Title: Bos taurus NONO Non-POU domain containing octamer binding

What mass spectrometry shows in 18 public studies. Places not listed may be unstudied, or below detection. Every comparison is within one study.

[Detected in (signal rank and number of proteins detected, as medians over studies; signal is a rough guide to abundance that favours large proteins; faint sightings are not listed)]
- MDBK cells; #79 of 3100 (1 study)
- MDBK cells (Bos taurus with Caprine alphaherpesvirus 1); #89 of 3100 (1 study)
- myoblasts; #300 of 4800 (1 study)
- anterior pituitary; #280 of 3800 (1 study)
- granulosa cells; #430 of 4100 (1 study)
- rumen epithelium; #380 of 3000 (1 study)
- cumulus cells; #330 of 2100 (1 study)
- endometrial epithelial cells; #360 of 1700 (1 study)
- blastocyst; #480 of 2200 (2 studies, 240 to 720)
- testis; #740 of 4400 (1 study)
- corpus luteum; #520 of 1700 (1 study)
- arcuate nucleus; #820 of 4300 (1 study)
- oocytes; #300 of 560 (1 study)
- submandibular gland; #1000 of 3100 (1 study)
- milk somatic cells; #770 of 1500 (1 study)
- kidney; #2300 of 5200 (1 study)

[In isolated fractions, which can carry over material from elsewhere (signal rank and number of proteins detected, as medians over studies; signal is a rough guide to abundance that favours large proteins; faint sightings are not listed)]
- endometrium, decellularized extracellular matrix; #300 of 1900 (1 study)
- ovarian cortex, decellularized extracellular matrix; #290 of 1900 (1 study)
- oviduct, decellularized extracellular matrix; #460 of 2500 (1 study)
- ovarian medulla, decellularized extracellular matrix; #560 of 2200 (1 study)

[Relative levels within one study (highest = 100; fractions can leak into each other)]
- ovarian cortex decellularized extracellular matrix 100, endometrium decellularized extracellular matrix 92, oviduct decellularized extracellular matrix 63, ovarian medulla decellularized extracellular matrix 48

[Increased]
- pools of 4 in vivo-developed embryos from Holstein donor cows | blastocyst vs 8-12 cell stage | quantified only in blastocyst (n=4)

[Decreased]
- corpus luteum of German Fleckvieh dairy cows | pregnancy month >7 vs month 1-2 | 2.4x (n=8)
- primary bovine myoblast lines derived from skeletal muscle and expanded in culture | conventional differentiation medium vs undifferentiated myoblasts in myoblast medium | 1.6x (n=2)

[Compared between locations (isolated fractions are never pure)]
- Bos taurus decellularized extracellular matrix | ovarian cortex vs ovarian medulla | 2.1x higher (n=10)